# Salmo salar Cartilage acidic protein 1-like isoform X1 (LOC106591788)

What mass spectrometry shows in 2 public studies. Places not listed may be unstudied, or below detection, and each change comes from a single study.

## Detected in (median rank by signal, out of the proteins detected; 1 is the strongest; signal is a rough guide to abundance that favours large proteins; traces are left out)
  blood serum — no. 260 of 440 (1 study)
  pituitary gland — no. 1600 of 9400 (1 study)
  medulla oblongata — no. 3300 of 9100 (1 study)
  telencephalon — no. 5800 of 9700 (1 study)